**Akkermansia muciniphila Co-chaperonin GroES (groES)**

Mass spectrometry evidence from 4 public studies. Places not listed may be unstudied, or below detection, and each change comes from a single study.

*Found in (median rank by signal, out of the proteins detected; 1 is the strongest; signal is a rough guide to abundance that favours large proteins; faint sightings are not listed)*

- cultured cells | #560 of 1400 (3 studies, 50 to 730)
- feces (Mus musculus with Bacteroides caecimuris with Akkermansia muciniphila) | #960 of 3900 (1 study)

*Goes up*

- feces of gnotobiotic mice colonized with Bacteroides caecimuris | added Akkermansia muciniphila vs Bacteroides caecimuris alone, in control mice | quantified only in wild type, +Akkermansia (n=6)
- feces of gnotobiotic mice colonized with Bacteroides caecimuris | added Akkermansia muciniphila vs Bacteroides caecimuris alone, in Hsp60-deleted mice | quantified only in Hsp60 deletion, +Akkermansia (n=6)